Arabidopsis thaliana SBT2.6 – Subtilisin-like protease SBT2.6

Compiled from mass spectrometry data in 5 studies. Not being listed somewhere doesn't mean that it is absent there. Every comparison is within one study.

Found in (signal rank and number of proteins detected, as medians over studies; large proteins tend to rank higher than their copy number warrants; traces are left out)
- shoot | #3100 of 5300 (2 studies, 2800 to 3400)
- whole plant | #4400 of 8300 (2 studies, 1700 to 7100)

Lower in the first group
- leaves of 28-day-old Arabidopsis thaliana plants; pNHP1 line vs wild type: 2x (n=3)
- leaves of 28-day-old Arabidopsis thaliana plants; pNHP2 line vs wild type: 2.4x (n=3)
- Arabidopsis thaliana plants; nitrogen starvation vs control with nitrogen, in atg5 knockout: 1.8x (n=4)
- Arabidopsis thaliana plants; carbon starvation vs control with carbon, in atg8 nine-gene mutant: quantified only in atg8 control (n=4)
- Arabidopsis thaliana plants; nitrogen starvation vs control with nitrogen, in atg8 nine-gene mutant: 2.4x (n=4)